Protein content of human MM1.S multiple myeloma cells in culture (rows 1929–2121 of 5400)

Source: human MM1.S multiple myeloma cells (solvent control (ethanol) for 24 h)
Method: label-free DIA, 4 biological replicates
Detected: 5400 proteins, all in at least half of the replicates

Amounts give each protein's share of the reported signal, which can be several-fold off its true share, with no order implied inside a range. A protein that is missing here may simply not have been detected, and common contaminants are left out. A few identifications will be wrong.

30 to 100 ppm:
{"symbol": "AARSD1", "accession": "Q9BTE6", "name": "Alanyl-tRNA editing protein Aarsd1"}
{"symbol": "ABCF3", "accession": "Q9NUQ8", "name": "ATP-binding cassette sub-family F member 3"}
{"symbol": "ABHD11", "accession": "Q8NFV4", "name": "sn-1-specific diacylglycerol lipase ABHD11"}
{"symbol": "ABT1", "accession": "Q9ULW3", "name": "Activator of basal transcription 1"}
{"symbol": "ACAA1", "accession": "P09110", "name": "3-ketoacyl-CoA thiolase, peroxisomal"}
{"symbol": "ACAP2", "accession": "Q15057", "name": "Arf-GAP with coiled-coil, ANK repeat and PH domain-containing protein 2"}
{"symbol": "ACSL4", "accession": "O60488", "name": "Long-chain-fatty-acid--CoA ligase 4"}
{"symbol": "ACYP2", "accession": "P14621", "name": "Acylphosphatase-2"}
{"symbol": "AFG3L2", "accession": "Q9Y4W6", "name": "Mitochondrial inner membrane m-AAA protease component AFG3L2"}
{"symbol": "AGA", "accession": "P20933", "name": "N(4)-(beta-N-acetylglucosaminyl)-L-asparaginase"}
{"symbol": "ANKZF1", "accession": "Q9H8Y5", "name": "tRNA endonuclease ANKZF1"}
{"symbol": "ARHGAP18", "accession": "Q8N392", "name": "Rho GTPase-activating protein 18"}
{"symbol": "ARHGAP30", "accession": "Q7Z6I6", "name": "Rho GTPase-activating protein 30"}
{"symbol": "ARID3B", "accession": "Q8IVW6", "name": "AT-rich interactive domain-containing protein 3B"}
{"symbol": "ASL", "accession": "P04424", "name": "Argininosuccinate lyase"}
{"symbol": "ATP1B3", "accession": "P54709", "name": "Sodium/potassium-transporting ATPase subunit beta-3"}
{"symbol": "ATP2C1", "accession": "P98194", "name": "Calcium-transporting ATPase type 2C member 1"}
{"symbol": "BCKDHB", "accession": "P21953", "name": "2-oxoisovalerate dehydrogenase subunit beta, mitochondrial"}
{"symbol": "BOD1L1", "accession": "Q8NFC6", "name": "Biorientation of chromosomes in cell division protein 1-like 1"}
{"symbol": "BRD4", "accession": "O60885", "name": "Bromodomain-containing protein 4"}
{"symbol": "BZW1", "accession": "Q7L1Q6", "name": "eIF5-mimic protein 2"}
{"symbol": "C11orf98", "accession": "E9PRG8", "name": "Uncharacterized protein C11orf98"}
{"symbol": "CARMIL2", "accession": "Q6F5E8", "name": "Capping protein, Arp2/3 and myosin-I linker protein 2"}
{"symbol": "CCAR1", "accession": "Q8IX12", "name": "Cell division cycle and apoptosis regulator protein 1"}
{"symbol": "CCDC137", "accession": "Q6PK04", "name": "Coiled-coil domain-containing protein 137"}
{"symbol": "CCDC22", "accession": "O60826", "name": "Coiled-coil domain-containing protein 22"}
{"symbol": "CCDC88B", "accession": "A6NC98", "name": "Coiled-coil domain-containing protein 88B"}
{"symbol": "CD2BP2", "accession": "O95400", "name": "CD2 antigen cytoplasmic tail-binding protein 2"}
{"symbol": "CDC73", "accession": "Q6P1J9", "name": "Parafibromin"}
{"symbol": "CDK5", "accession": "Q00535", "name": "Cyclin-dependent kinase 5"}
{"symbol": "CENPC", "accession": "Q03188", "name": "Centromere protein C"}
{"symbol": "CHAMP1", "accession": "Q96JM3", "name": "Chromosome alignment-maintaining phosphoprotein 1"}
{"symbol": "CHD2", "accession": "O14647", "name": "Chromodomain-helicase-DNA-binding protein 2"}
{"symbol": "CHERP", "accession": "Q8IWX8", "name": "Calcium homeostasis endoplasmic reticulum protein"}
{"symbol": "CIAO1", "accession": "O76071", "name": "Probable cytosolic iron-sulfur protein assembly protein CIAO1"}
{"symbol": "CKS1B", "accession": "P61024", "name": "Cyclin-dependent kinases regulatory subunit 1"}
{"symbol": "CLPTM1L", "accession": "Q96KA5", "name": "Lipid scramblase CLPTM1L"}
{"symbol": "COQ6", "accession": "Q9Y2Z9", "name": "Ubiquinone biosynthesis monooxygenase COQ6, mitochondrial"}
{"symbol": "CPSF3", "accession": "Q9UKF6", "name": "Cleavage and polyadenylation specificity factor subunit 3"}
{"symbol": "CRNKL1", "accession": "Q9BZJ0", "name": "Crooked neck-like protein 1"}
{"symbol": "CUSTOS", "accession": "Q96C57", "name": "Protein CUSTOS"}
{"symbol": "DCAF8", "accession": "Q5TAQ9", "name": "DDB1- and CUL4-associated factor 8"}
{"symbol": "DDX39B", "accession": "Q13838", "name": "Spliceosome RNA helicase DDX39B"}
{"symbol": "DHRS4", "accession": "Q9BTZ2", "name": "Dehydrogenase/reductase SDR family member 4"}
{"symbol": "DIABLO", "accession": "Q9NR28", "name": "Diablo IAP-binding mitochondrial protein"}
{"symbol": "DPM3", "accession": "Q9P2X0", "name": "Dolichol-phosphate mannosyltransferase subunit 3"}
{"symbol": "EFHD2", "accession": "Q96C19", "name": "EF-hand domain-containing protein D2"}
{"symbol": "EIF1AX", "accession": "P47813", "name": "Eukaryotic translation initiation factor 1A, X-chromosomal"}
{"symbol": "EIF2AK2", "accession": "P19525", "name": "Interferon-induced, double-stranded RNA-activated protein kinase"}
{"symbol": "EIF2B3", "accession": "Q9NR50", "name": "Translation initiation factor eIF2B subunit gamma"}
{"symbol": "EIF3L", "accession": "Q9Y262", "name": "Eukaryotic translation initiation factor 3 subunit L"}
{"symbol": "ERAP2", "accession": "Q6P179", "name": "Endoplasmic reticulum aminopeptidase 2"}
{"symbol": "ERC1", "accession": "Q8IUD2", "name": "ELKS/Rab6-interacting/CAST family member 1"}
{"symbol": "EXOSC6", "accession": "Q5RKV6", "name": "Exosome complex component MTR3"}
{"symbol": "FAM98B", "accession": "Q52LJ0", "name": "Protein FAM98B"}
{"symbol": "FAR1", "accession": "Q8WVX9", "name": "Fatty acyl-CoA reductase 1"}
{"symbol": "FKBP5", "accession": "Q13451", "name": "Peptidyl-prolyl cis-trans isomerase FKBP5"}
{"symbol": "FPGS", "accession": "Q05932", "name": "Folylpolyglutamate synthase, mitochondrial"}
{"symbol": "GAMT", "accession": "Q14353", "name": "Guanidinoacetate N-methyltransferase"}
{"symbol": "GGCT", "accession": "O75223", "name": "Gamma-glutamylcyclotransferase"}
{"symbol": "GGT1", "accession": "P19440", "name": "Glutathione hydrolase 1 proenzyme"}
{"symbol": "GIT1", "accession": "Q9Y2X7", "name": "ARF GTPase-activating protein GIT1"}
{"symbol": "GLYR1", "accession": "Q49A26", "name": "Cytokine-like nuclear factor N-PAC"}
{"symbol": "GOLM2", "accession": "Q6P4E1", "name": "Protein GOLM2"}
{"symbol": "GOSR1", "accession": "O95249", "name": "Golgi SNAP receptor complex member 1"}
{"symbol": "GPS1", "accession": "Q13098", "name": "COP9 signalosome complex subunit 1"}
{"symbol": "HCCS", "accession": "P53701", "name": "Holocytochrome c-type synthase"}
{"symbol": "HINT2", "accession": "Q9BX68", "name": "Adenosine 5'-monophosphoramidase HINT2"}
{"symbol": "HIRIP3", "accession": "Q9BW71", "name": "HIRA-interacting protein 3"}
{"symbol": "HUWE1", "accession": "Q7Z6Z7", "name": "E3 ubiquitin-protein ligase HUWE1"}
{"symbol": "IGBP1", "accession": "P78318", "name": "Immunoglobulin-binding protein 1"}
{"symbol": "IGF2R", "accession": "P11717", "name": "Cation-independent mannose-6-phosphate receptor"}
{"symbol": "ILK", "accession": "Q13418", "name": "Scaffold protein ILK"}
{"symbol": "ILKAP", "accession": "Q9H0C8", "name": "Integrin-linked kinase-associated serine/threonine phosphatase 2C"}
{"symbol": "ITGB5", "accession": "P18084", "name": "Integrin beta-5"}
{"symbol": "JMJD6", "accession": "Q6NYC1", "name": "Bifunctional arginine demethylase and lysyl-hydroxylase JMJD6"}
{"symbol": "KIF2A", "accession": "O00139", "name": "Kinesin-like protein KIF2A"}
{"symbol": "KRR1", "accession": "Q13601", "name": "KRR1 small subunit processome component homolog"}
{"symbol": "LAMTOR2", "accession": "Q9Y2Q5", "name": "Ragulator complex protein LAMTOR2"}
{"symbol": "LAX1", "accession": "Q8IWV1", "name": "Lymphocyte transmembrane adapter 1"}
{"symbol": "LPCAT1", "accession": "Q8NF37", "name": "Lysophosphatidylcholine acyltransferase 1"}
{"symbol": "LRRK1", "accession": "Q38SD2", "name": "Leucine-rich repeat serine/threonine-protein kinase 1"}
{"symbol": "LRWD1", "accession": "Q9UFC0", "name": "Leucine-rich repeat and WD repeat-containing protein 1"}
{"symbol": "LSG1", "accession": "Q9H089", "name": "Large subunit GTPase 1 homolog"}
{"symbol": "LSM14B", "accession": "Q9BX40", "name": "Protein LSM14 homolog B"}
{"symbol": "LXN", "accession": "Q9BS40", "name": "Latexin"}
{"symbol": "M6PR", "accession": "P20645", "name": "Cation-dependent mannose-6-phosphate receptor"}
{"symbol": "MAGOHB", "accession": "Q96A72", "name": "Protein mago nashi homolog 2"}
{"symbol": "MAP2K2", "accession": "P36507", "name": "Dual specificity mitogen-activated protein kinase kinase 2"}
{"symbol": "MAP2K3", "accession": "P46734", "name": "Dual specificity mitogen-activated protein kinase kinase 3"}
{"symbol": "MCEE", "accession": "Q96PE7", "name": "Methylmalonyl-CoA epimerase, mitochondrial"}
{"symbol": "MECR", "accession": "Q9BV79", "name": "Enoyl-[acyl-carrier-protein] reductase, mitochondrial"}
{"symbol": "MGAT1", "accession": "P26572", "name": "Alpha-1,3-mannosyl-glycoprotein 2-beta-N-acetylglucosaminyltransferase"}
{"symbol": "MLEC", "accession": "Q14165", "name": "Malectin"}
{"symbol": "MPG", "accession": "P29372", "name": "DNA-3-methyladenine glycosylase"}
{"symbol": "MPP1", "accession": "Q00013", "name": "55 kDa erythrocyte membrane protein"}
{"symbol": "MRPL24", "accession": "Q96A35", "name": "Large ribosomal subunit protein uL24m"}
{"symbol": "MRPL40", "accession": "Q9NQ50", "name": "Large ribosomal subunit protein mL40"}
{"symbol": "MRPS11", "accession": "P82912", "name": "Small ribosomal subunit protein uS11m"}
{"symbol": "MRPS14", "accession": "O60783", "name": "Small ribosomal subunit protein uS14m"}
{"symbol": "MRPS5", "accession": "P82675", "name": "Small ribosomal subunit protein uS5m"}
{"symbol": "MTCH2", "accession": "Q9Y6C9", "name": "Mitochondrial carrier homolog 2"}
{"symbol": "MTCL1", "accession": "Q9Y4B5", "name": "Microtubule cross-linking factor 1"}
{"symbol": "MYEF2", "accession": "Q9P2K5", "name": "Myelin expression factor 2"}
{"symbol": "MYO5B", "accession": "Q9ULV0", "name": "Unconventional myosin-Vb"}
{"symbol": "NAA50", "accession": "Q9GZZ1", "name": "N-alpha-acetyltransferase 50"}
{"symbol": "NAPG", "accession": "Q99747", "name": "Gamma-soluble NSF attachment protein"}
{"symbol": "NCAPD2", "accession": "Q15021", "name": "Condensin complex subunit 1"}
{"symbol": "NCEH1", "accession": "Q6PIU2", "name": "Neutral cholesterol ester hydrolase 1"}
{"symbol": "NEK7", "accession": "Q8TDX7", "name": "Serine/threonine-protein kinase Nek7"}
{"symbol": "NPLOC4", "accession": "Q8TAT6", "name": "Nuclear protein localization protein 4 homolog"}
{"symbol": "NUDCD2", "accession": "Q8WVJ2", "name": "NudC domain-containing protein 2"}
{"symbol": "NUP205", "accession": "Q92621", "name": "Nuclear pore complex protein Nup205"}
{"symbol": "NUP35", "accession": "Q8NFH5", "name": "Nucleoporin NUP35"}
{"symbol": "NUP93", "accession": "Q8N1F7", "name": "Nuclear pore complex protein Nup93"}
{"symbol": "OS9", "accession": "Q13438", "name": "Protein OS-9"}
{"symbol": "OTUD6B", "accession": "Q8N6M0", "name": "Deubiquitinase OTUD6B"}
{"symbol": "PDCD4", "accession": "Q53EL6", "name": "Programmed cell death protein 4"}
{"symbol": "PDHX", "accession": "O00330", "name": "Pyruvate dehydrogenase protein X component, mitochondrial"}
{"symbol": "PELP1", "accession": "Q8IZL8", "name": "Proline-, glutamic acid- and leucine-rich protein 1"}
{"symbol": "PEPD", "accession": "P12955", "name": "Xaa-Pro dipeptidase"}
{"symbol": "PGM3", "accession": "O95394", "name": "Phosphoacetylglucosamine mutase"}
{"symbol": "PIGK", "accession": "Q92643", "name": "GPI-anchor transamidase"}
{"symbol": "PLA2G4A", "accession": "P47712", "name": "Cytosolic phospholipase A2"}
{"symbol": "PLD3", "accession": "Q8IV08", "name": "5'-3' exonuclease PLD3"}
{"symbol": "PML", "accession": "P29590", "name": "Protein PML"}
{"symbol": "POFUT1", "accession": "Q9H488", "name": "GDP-fucose protein O-fucosyltransferase 1"}
{"symbol": "POGZ", "accession": "Q7Z3K3", "name": "Pogo transposable element with ZNF domain"}
{"symbol": "POLD1", "accession": "P28340", "name": "DNA polymerase delta catalytic subunit"}
{"symbol": "POLDIP3", "accession": "Q9BY77", "name": "Polymerase delta-interacting protein 3"}
{"symbol": "POLR1C", "accession": "O15160", "name": "DNA-directed RNA polymerases I and III subunit RPAC1"}
{"symbol": "POLR2B", "accession": "P30876", "name": "DNA-directed RNA polymerase II subunit RPB2"}
{"symbol": "PPCS", "accession": "Q9HAB8", "name": "Phosphopantothenate--cysteine ligase"}
{"symbol": "PPP1CC/PPP1CA/PPP1CB", "accession": "P36873", "name": "Serine/threonine-protein phosphatase PP1-gamma catalytic subunit"}
{"symbol": "PPP2R5D", "accession": "Q14738", "name": "Serine/threonine-protein phosphatase 2A 56 kDa regulatory subunit delta isoform"}
{"symbol": "PPP6R1", "accession": "Q9UPN7", "name": "Serine/threonine-protein phosphatase 6 regulatory subunit 1"}
{"symbol": "PPWD1", "accession": "Q96BP3", "name": "Peptidylprolyl isomerase domain and WD repeat-containing protein 1"}
{"symbol": "PRPF3", "accession": "O43395", "name": "U4/U6 small nuclear ribonucleoprotein Prp3"}
{"symbol": "PRPF38A", "accession": "Q8NAV1", "name": "Pre-mRNA-splicing factor 38A"}
{"symbol": "PRPS1", "accession": "P60891", "name": "Ribose-phosphate pyrophosphokinase 1"}
{"symbol": "PSMD8", "accession": "P48556", "name": "26S proteasome non-ATPase regulatory subunit 8"}
{"symbol": "PUDP", "accession": "Q08623", "name": "Pseudouridine-5'-phosphatase"}
{"symbol": "RAB1B", "accession": "Q9H0U4", "name": "Ras-related protein Rab-1B"}
{"symbol": "RAB3GAP1", "accession": "Q15042", "name": "Rab3 GTPase-activating protein catalytic subunit"}
{"symbol": "RAB4A", "accession": "P20338", "name": "Ras-related protein Rab-4A"}
{"symbol": "RABGGTB", "accession": "P53611", "name": "Geranylgeranyl transferase type-2 subunit beta"}
{"symbol": "RBM10", "accession": "P98175", "name": "RNA-binding protein 10"}
{"symbol": "RBM15", "accession": "Q96T37", "name": "RNA-binding protein 15"}
{"symbol": "RBM26", "accession": "Q5T8P6", "name": "RNA-binding protein 26"}
{"symbol": "RECQL", "accession": "P46063", "name": "ATP-dependent DNA helicase Q1"}
{"symbol": "RIC8A", "accession": "Q9NPQ8", "name": "Chaperone Ric-8A"}
{"symbol": "RNF181", "accession": "Q9P0P0", "name": "E3 ubiquitin-protein ligase RNF181"}
{"symbol": "RPAP3", "accession": "Q9H6T3", "name": "RNA polymerase II-associated protein 3"}
{"symbol": "RPRD2", "accession": "Q5VT52", "name": "Regulation of nuclear pre-mRNA domain-containing protein 2"}
{"symbol": "RRS1", "accession": "Q15050", "name": "Ribosome biogenesis regulatory protein homolog"}
{"symbol": "RTF1", "accession": "Q92541", "name": "RNA polymerase-associated protein RTF1 homolog"}
{"symbol": "SEC24D", "accession": "O94855", "name": "Protein transport protein Sec24D"}
{"symbol": "SLC25A20", "accession": "O43772", "name": "Mitochondrial carnitine/acylcarnitine carrier protein"}
{"symbol": "SMAP2", "accession": "Q8WU79", "name": "Stromal membrane-associated protein 2"}
{"symbol": "SOD2", "accession": "P04179", "name": "Superoxide dismutase [Mn], mitochondrial"}
{"symbol": "SRRM1", "accession": "Q8IYB3", "name": "Serine/arginine repetitive matrix protein 1"}
{"symbol": "STAT2", "accession": "P52630", "name": "Signal transducer and activator of transcription 2"}
{"symbol": "STK38", "accession": "Q15208", "name": "Serine/threonine-protein kinase 38"}
{"symbol": "STRN", "accession": "O43815", "name": "Striatin"}
{"symbol": "STX12", "accession": "Q86Y82", "name": "Syntaxin-12"}
{"symbol": "SUGT1", "accession": "Q9Y2Z0", "name": "Protein SGT1 homolog"}
{"symbol": "SUPT6H", "accession": "Q7KZ85", "name": "Transcription elongation factor SPT6"}
{"symbol": "TACO1", "accession": "Q9BSH4", "name": "Translational activator of cytochrome c oxidase 1"}
{"symbol": "TBL1X/TBL1XR1", "accession": "O60907", "name": "F-box-like/WD repeat-containing protein TBL1X"}
{"symbol": "TBRG4", "accession": "Q969Z0", "name": "FAST kinase domain-containing protein 4"}
{"symbol": "TCIRG1", "accession": "Q13488", "name": "V-type proton ATPase 116 kDa subunit a 3"}
{"symbol": "TIPRL", "accession": "O75663", "name": "TIP41-like protein"}
{"symbol": "TMEM192", "accession": "Q8IY95", "name": "Transmembrane protein 192"}
{"symbol": "TMEM43", "accession": "Q9BTV4", "name": "Transmembrane protein 43"}
{"symbol": "TNPO3", "accession": "Q9Y5L0", "name": "Transportin-3"}
{"symbol": "TOM1", "accession": "O60784", "name": "Target of Myb1 membrane trafficking protein"}
{"symbol": "TP53RK", "accession": "Q96S44", "name": "EKC/KEOPS complex subunit TP53RK"}
{"symbol": "TRIP13", "accession": "Q15645", "name": "Pachytene checkpoint protein 2 homolog"}
{"symbol": "TUBB2A/TUBB2B", "accession": "Q13885", "name": "Tubulin beta-2A chain"}
{"symbol": "TWF1", "accession": "Q12792", "name": "Twinfilin-1"}
{"symbol": "UBE2E1", "accession": "P51965", "name": "Ubiquitin-conjugating enzyme E2 E1"}
{"symbol": "UBE2QL1", "accession": "A1L167", "name": "Ubiquitin-conjugating enzyme E2Q-like protein 1"}
{"symbol": "UBE2V2", "accession": "Q15819", "name": "Ubiquitin-conjugating enzyme E2 variant 2"}
{"symbol": "UBE4B", "accession": "O95155", "name": "Ubiquitin conjugation factor E4 B"}
{"symbol": "USP10", "accession": "Q14694", "name": "Ubiquitin carboxyl-terminal hydrolase 10"}
{"symbol": "UTP18", "accession": "Q9Y5J1", "name": "U3 small nucleolar RNA-associated protein 18 homolog"}
{"symbol": "VAPB", "accession": "O95292", "name": "Vesicle-associated membrane protein-associated protein B/C"}
{"symbol": "WASHC3", "accession": "Q9Y3C0", "name": "WASH complex subunit 3"}
{"symbol": "WDR74", "accession": "Q6RFH5", "name": "WD repeat-containing protein 74"}
{"symbol": "WDR77", "accession": "Q9BQA1", "name": "Methylosome protein WDR77"}
{"symbol": "YME1L1", "accession": "Q96TA2", "name": "ATP-dependent zinc metalloprotease YME1L1"}
{"symbol": "ZCCHC8", "accession": "Q6NZY4", "name": "Zinc finger CCHC domain-containing protein 8"}
{"symbol": "ZCCHC9", "accession": "Q8N567", "name": "Zinc finger CCHC domain-containing protein 9"}